**VPS4B – vesicle-fusing ATPase in Gallus gallus**

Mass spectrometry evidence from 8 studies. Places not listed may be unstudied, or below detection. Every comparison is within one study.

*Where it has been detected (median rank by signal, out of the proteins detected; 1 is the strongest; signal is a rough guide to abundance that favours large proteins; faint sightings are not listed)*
- bursa of Fabricius (Gallus gallus with Reticuloendotheliosis virus)	#400 of 5600 (1 study)
- DT40 cells	#960 of 5100 (2 studies, 730 to 1200)
- embryonic fibroblasts	#860 of 2300 (1 study)
- liver	#1800 of 5300 (1 study)
- chondrogenic micromass culture	#2000 of 5900 (1 study)
- midbrain	#2000 of 5800 (1 study)
- brain	#3800 of 6300 (1 study)

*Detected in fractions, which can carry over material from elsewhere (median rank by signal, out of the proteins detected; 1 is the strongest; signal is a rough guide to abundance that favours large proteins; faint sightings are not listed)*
- DT40 cells, chromatin	#1100 of 4200 (1 study)